== Proteins from a mouse cDC1 cell line captured by phosphorylated versus non-phosphorylated wild-type DNGR-1 cytoplasmic tail peptides ==

DNGR-1 (CLEC9A) is a C-type lectin receptor on type 1 conventional dendritic cells that binds F-actin exposed on dead cells. Its short cytoplasmic tail carries a tyrosine signalling motif that recruits kinases and phosphatases once phosphorylated. Biotinylated peptides of the wild-type tail, either tyrosine-phosphorylated or unmodified, were used as bait in lysates of a DNGR-1 knockout MuTuDC splenic cDC1 line. Lysates from cells briefly treated with pervanadate, a tyrosine phosphatase inhibitor, were pooled with lysates from untreated cells.

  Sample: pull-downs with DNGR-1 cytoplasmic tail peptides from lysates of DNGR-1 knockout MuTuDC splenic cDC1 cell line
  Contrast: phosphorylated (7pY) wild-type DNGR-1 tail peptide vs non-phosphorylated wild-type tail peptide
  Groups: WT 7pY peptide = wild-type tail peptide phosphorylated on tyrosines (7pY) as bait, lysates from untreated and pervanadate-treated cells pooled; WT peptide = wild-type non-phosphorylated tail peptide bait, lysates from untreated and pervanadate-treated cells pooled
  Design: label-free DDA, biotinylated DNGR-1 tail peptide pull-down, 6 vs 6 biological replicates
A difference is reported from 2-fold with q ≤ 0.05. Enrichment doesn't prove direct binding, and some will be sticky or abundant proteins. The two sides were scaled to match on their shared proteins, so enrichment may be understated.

Of 263 proteins tested, 23 were enriched.

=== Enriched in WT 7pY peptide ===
Gene	Protein	Fold change	Same direction in
PTPN6	Tyrosine-protein phosphatase non-receptor type 6	7100-fold	6/6
PTPN11	Tyrosine-protein phosphatase non-receptor type 11	510-fold	6/6
GRB2	Growth factor receptor-bound protein 2	160-fold	6/6
INPP5D	Phosphatidylinositol 3,4,5-trisphosphate 5-phosphatase 1	140-fold	6/6
SYK	Tyrosine-protein kinase SYK	56-fold	6/6
DNAJB1	DnaJ homolog subfamily B member 1	5.9-fold	6/6
SHC1	SHC-transforming protein 1	4.1-fold	4/4
RPS3	Small ribosomal subunit protein uS3	3.8-fold	6/6
GNAI2/GNAI1	Guanine nucleotide-binding protein G(i) subunit alpha-2	3.4-fold	6/6
RPS4X	Small ribosomal subunit protein eS4, X isoform	3-fold	6/6
GNB2	Guanine nucleotide-binding protein G(I)/G(S)/G(T) subunit beta-2	2.8-fold	6/6
RPL11	Large ribosomal subunit protein uL5	2.4-fold	5/6
H3-7/H3-5/H3C15/…	Histone H3-7	2.4-fold	5/6
FKBP1A	Peptidyl-prolyl cis-trans isomerase FKBP1A	2.2-fold	2/2
CDV3	Protein CDV3 homolog	2.2-fold	4/4
PTMS	Parathymosin	2.1-fold	5/5
ERH	Enhancer of rudimentary homolog	2-fold	5/5
HCLS1	Hematopoietic lineage cell-specific protein	2-fold	6/6
JPT1	Jupiter microtubule associated homolog 1	2-fold	6/6

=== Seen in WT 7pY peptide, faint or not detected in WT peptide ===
Gene	Protein name	Replicates detected
CSK	Tyrosine-protein kinase CSK	6/6
KCTD12	BTB/POZ domain-containing protein KCTD12	6/6
PLCG2	1-phosphatidylinositol 4,5-bisphosphate phosphodiesterase gamma-2	5/6
LYN	Tyrosine-protein kinase Lyn	5/6

The most strongly enriched proteins on the phosphorylated tail carry SH2 domains or belong to tyrosine-kinase signalling: the phosphatases SHP-1 (PTPN6), SHP-2 (PTPN11) and SHIP1 (INPP5D), the adaptors GRB2 and SHC1, and the kinase SYK. CSK, LYN and PLCG2 were detected only with the phosphorylated bait. These are binding events between a synthetic peptide and lysate proteins, and the small enrichments of ribosomal proteins and histones are probably nonspecific. The six replicates per bait are repeat pull-downs from pooled lysates of a single cell line, not independent animals.